Trypanosoma cruzi C4B63_4g116 (Histone chaperone RTT106/FACT complex subunit SPT16-like middle domain-containing protein)

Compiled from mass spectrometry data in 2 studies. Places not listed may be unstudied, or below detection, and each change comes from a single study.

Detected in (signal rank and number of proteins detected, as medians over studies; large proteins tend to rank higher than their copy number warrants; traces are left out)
- cultured cells (Trypanosoma cruzi with Rattus norvegicus) [#290 of 3100 (1 study)]
- cultured cells [#660 of 3200 (1 study)]
- trypomastigotes [#1200 of 2300 (1 study)]

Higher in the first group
- Trypanosoma cruzi Sylvio X10 amastigotes purified from infected H9-C2 cardiomyocyte cultures vs Trypanosoma cruzi Sylvio X10 epimastigotes from axenic culture | amastigotes vs epimastigotes | 2.2-fold (n=4)
- Trypanosoma cruzi Sylvio X10 cell culture-derived trypomastigotes from infected H9-C2 cardiomyocyte cultures vs Trypanosoma cruzi Sylvio X10 epimastigotes from axenic culture | cell-derived trypomastigotes vs epimastigotes | 1.5-fold (n=4)